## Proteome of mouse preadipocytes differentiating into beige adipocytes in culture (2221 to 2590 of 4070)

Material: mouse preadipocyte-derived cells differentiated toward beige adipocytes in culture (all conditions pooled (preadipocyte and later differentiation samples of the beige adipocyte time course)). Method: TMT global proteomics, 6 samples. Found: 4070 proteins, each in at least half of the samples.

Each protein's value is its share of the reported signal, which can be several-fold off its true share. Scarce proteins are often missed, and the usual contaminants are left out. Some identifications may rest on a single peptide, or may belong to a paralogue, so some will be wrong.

symbol,share (ppm),found in
Sae1,29,6/6
Pbrm1,29,6/6
Shc1,29,6/6
Maskbp3,29,6/6
Rala,29,6/6
Anxa3,29,6/6
Phf2,29,6/6
Prpf6,29,6/6
Vezf1,29,6/6
Ranbp10,29,6/6
Svep1,29,5/6
Ssb,29,6/6
Ddx6,28,6/6
Mrps12,28,6/6
Igf2r,28,6/6
Dlgap5,28,6/6
Actn1,28,6/6
Neo1,28,6/6
Ddx24,28,6/6
Inip,28,6/6
Rbsn,28,6/6
Map1a,28,6/6
Mccc1,28,6/6
Rfc2,28,6/6
Spty2d1,28,6/6
Cgnl1,28,6/6
Pja1,28,6/6
Decr1,28,6/6
Ilk,28,6/6
Tes,28,6/6
Ehd1,28,6/6
Umps,28,6/6
Suox,28,6/6
Gon7,28,6/6
Atpaf1,28,6/6
Fam168a,28,6/6
Atp6v1a,28,6/6
Lpin1,28,6/6
Vps28,28,6/6
Cdr2l,28,6/6
Ppp1ca,28,6/6
Riok1,28,6/6
S100a10,28,6/6
Pmf1,28,6/6
Trim56,28,6/6
Niban1,28,6/6
Acad9,27,6/6
Sdhaf2,27,6/6
Rnaseh2a,27,6/6
Usp19,27,6/6
Atxn7l3b,27,6/6
Ndufa8,27,6/6
Armt1,27,6/6
Specc1,27,6/6
Eps8l2,27,6/6
Wwtr1,27,6/6
Sclt1,27,6/6
Ecd,27,6/6
Rybp,27,6/6
Eif2b3,27,6/6
Cwc27,27,6/6
Camsap1,27,6/6
Casp3,27,6/6
Tmem9,27,6/6
N4bp2l2,27,6/6
Ndufa6,27,6/6
C6EQK4,27,6/6
Ttf2,27,6/6
Sorbs3,27,6/6
Snx18,27,6/6
Tab2,27,6/6
Nherf2,27,6/6
Sdhb,27,6/6
Spag9,27,6/6
Ube2v2,27,6/6
Ank2,27,6/6
Smtn,27,6/6
Rack1,27,6/6
Dhfr,27,6/6
Vwa5a,27,6/6
Sec24c,27,6/6
Tut4,27,6/6
Naa20,27,6/6
Ppp1cc,27,6/6
Rpl30,27,6/6
Arpc3,27,6/6
Map3k7,27,6/6
Phpt1,26,6/6
Nop56,26,6/6
Pnpo,26,6/6
Xdh,26,6/6
Retn,26,6/6
Dag1,26,6/6
Adh1,26,6/6
Nedd4,26,6/6
Pak4,26,6/6
S100a4,26,6/6
Picalm,26,6/6
Dlgap4,26,6/6
Ppp2r5c,26,6/6
Foxk1,26,6/6
Dctpp1,26,6/6
Sh3glb1,26,6/6
Mrps33,26,6/6
Lama5,26,6/6
Dnajc3,26,6/6
Aimp2,26,6/6
Lactb,26,6/6
Atp6ap2,26,6/6
Rnf166,26,6/6
Idh3b,26,6/6
Utp3,26,6/6
Fam221a,26,6/6
Usp21,25,6/6
Rbms1,25,6/6
Ca13,25,6/6
Pi4k2b,25,6/6
Rock1,25,6/6
Cdk5,25,6/6
Tigar,25,6/6
Gemin8,25,6/6
Akt1s1,25,6/6
Snip1,25,6/6
Crtc3,25,6/6
Ash2l,25,6/6
Ndufv1,25,6/6
Echdc2,25,6/6
Mrps11,25,6/6
Mxra8,25,6/6
Prpf3,25,6/6
Ergic1,25,6/6
Atp2b1,25,6/6
Sfswap,25,6/6
Ppfia1,25,6/6
Cep152,25,6/6
Eml3,25,6/6
Cdc42bpb,25,6/6
Ncbp3,25,6/6
Fam83h,25,6/6
Npat,25,6/6
Rnf31,25,6/6
Acss2,25,6/6
Thap4,25,6/6
Ddi2,25,6/6
Tmem134,25,6/6
Parl,25,6/6
Dock5,25,6/6
Ptpn12,25,6/6
Stxbp1,25,6/6
Sp2,24,6/6
Timeless,24,6/6
Clpx,24,6/6
Loxl2,24,6/6
Lin9,24,6/6
Hemk2,24,6/6
Tyms,24,6/6
Cryzl1,24,6/6
Pdzd8,24,6/6
Fmnl2,24,6/6
Q99KU6,24,6/6
Itprid2,24,6/6
Adar,24,6/6
Rtf1,24,6/6
Champ1,24,6/6
Cfap418,24,6/6
Ubr5,24,6/6
Sf3b5,24,6/6
Ndrg2,24,6/6
Phlda3,24,6/6
Cpne1,24,6/6
Abl2,24,6/6
Ramac,24,6/6
Ncoa6,24,6/6
Tbc1d4,24,6/6
Serf1,24,6/6
Rbm5,24,6/6
Plin3,24,6/6
Vamp8,24,6/6
Sh2b2,24,6/6
Eeig2,24,6/6
Eif2d,24,6/6
Vps72,24,6/6
Epn2,24,6/6
Syf2,24,6/6
Alas1,24,5/6
Kif13b,24,6/6
Ppp2r1b,24,6/6
Adam10,24,6/6
Capza1,23,6/6
Pak2,23,6/6
Bloc1s5,23,6/6
Emc2,23,6/6
Ctdspl2,23,6/6
Ube2g1,23,6/6
Mast4,23,6/6
Mtss1,23,6/6
Gatd3,23,6/6
Nup43,23,6/6
Pdhx,23,6/6
Cdpf1,23,6/6
Tsku,23,6/6
Bzw2,23,6/6
Dda1,23,6/6
Ldhb,23,6/6
Gab1,23,6/6
Ift81,23,6/6
Trap1,23,6/6
Rrp1,23,6/6
Eif3j1,23,6/6
Eif4enif1,23,6/6
Slc38a10,23,6/6
Map7d2,23,6/6
Rabgap1,23,6/6
Dbndd2,23,6/6
1810009N02Rik,23,6/6
Numb,23,6/6
L2hgdh,23,6/6
Cdt1,23,6/6
Usp34,23,6/6
Prelp,23,6/6
Elf2,23,6/6
Dctn6,23,6/6
Golga3,23,6/6
Use1,23,6/6
Ankfy1,23,6/6
Znf638,23,6/6
Afg2b,23,6/6
Fam222b,23,6/6
Kdm3a,23,6/6
Hook3,22,6/6
Zeb2,22,6/6
Cdca3,22,6/6
Znf148,22,6/6
Rnf20,22,6/6
Lamp2,22,6/6
Prkar2b,22,6/6
Bag4,22,6/6
Ccdc90b,22,6/6
Q3UUX7,22,6/6
Daam1,22,6/6
Nfib,22,6/6
Cyb5b,22,6/6
Rapgef2,22,6/6
Orc2,22,6/6
Zmynd11,22,6/6
Polr2d,22,6/6
Slc35e1,22,6/6
Cuedc2,22,6/6
Ciz1,22,6/6
Tnfaip3,22,6/6
Mid1ip1,22,6/6
Ascc3,22,6/6
Msto1,22,6/6
Fut11,22,6/6
Ckap2l,22,6/6
Mettl2,22,6/6
Pgm2,22,6/6
Pabir1,22,6/6
Rassf2,22,6/6
Bloc1s3,22,3/6
Col5a3,22,6/6
Sh3bgrl2,22,6/6
Ssc5d,22,6/6
Usp40,22,6/6
Snrnp40,22,6/6
Atp6v1c1,22,6/6
Nelfe,22,6/6
Eva1b,22,6/6
Rpa1,22,6/6
Mink1,22,6/6
Kif4,22,6/6
Clpp,22,6/6
Brd2,22,6/6
Srp68,21,6/6
Yars1,21,6/6
Xiap,21,6/6
Lzts2,21,6/6
Pacsin3,21,6/6
Rc3h1,21,6/6
Gapdhs,21,6/6
Rab3ip,21,6/6
Rdh11,21,6/6
Cse1l,21,6/6
Ubfd1,21,6/6
Casp7,21,6/6
Plekho2,21,6/6
Orc1,21,6/6
Klc1,21,6/6
Arhgap21,21,6/6
Sec22b,21,6/6
Setdb1,21,6/6
Gtf3c1,21,6/6
Ang4,21,6/6
Chaf1b,21,6/6
Chchd10,21,6/6
Acsl3,21,6/6
Rbm34,21,6/6
Dazap1,21,6/6
Ehmt2,21,6/6
Pttg1,21,6/6
Iqsec2,21,6/6
Pnpla2,21,6/6
Ca5b,21,6/6
Maip1,21,6/6
Ift74,21,6/6
Ewsr1,21,6/6
Dctn4,21,6/6
Strn,21,6/6
Rpl18,21,6/6
Ndufb1,21,6/6
Cox6c,21,6/6
Atp1a2,21,6/6
Man2b1,21,6/6
Arhgap25,20,6/6
Coro1c,20,6/6
Dcaf8,20,6/6
B3gat3,20,6/6
Pard3,20,6/6
Sav1,20,6/6
Slc9a1,20,6/6
Slc12a2,20,6/6
Casp9,20,6/6
Eml4,20,6/6
Ctsa,20,6/6
Ppif,20,6/6
Cdc23,20,6/6
Ctnna1,20,6/6
Gtf2a1,20,6/6
Ppp1r1a,20,6/6
Prdx5,20,6/6
Tsc1,20,6/6
Mgme1,20,6/6
Ywhah,20,6/6
Xrn1,20,6/6
Ccn1,20,6/6
Fam114a1,20,6/6
Ep300,20,6/6
Map3k3,20,6/6
Anp32e,20,6/6
Rpap1,20,6/6
Mospd2,20,6/6
Cacul1,20,6/6
Cdkn2b,20,6/6
Tonsl,20,6/6
Gde1,20,6/6
Pros1,20,5/6
Nt5c3b,20,6/6
Crlf3,20,6/6
Ubtf,20,6/6
Pcnt,20,6/6
Scd1,20,6/6
Sufu,20,6/6
Smg9,20,6/6
Chd1,20,6/6
Stard7,20,6/6
Mrpl49,19,6/6
Rasa3,19,6/6
Rusc2,19,6/6
Dtd1,19,6/6
Dhx16,19,6/6
Timm44,19,6/6
Polr1e,19,6/6
Sf3a3,19,6/6
Slmap,19,6/6
Pfn1,19,6/6
Hip1r,19,6/6
Gpalpp1,19,6/6
Fig4,19,6/6
Nfx1,19,6/6
Rpl39,19,6/6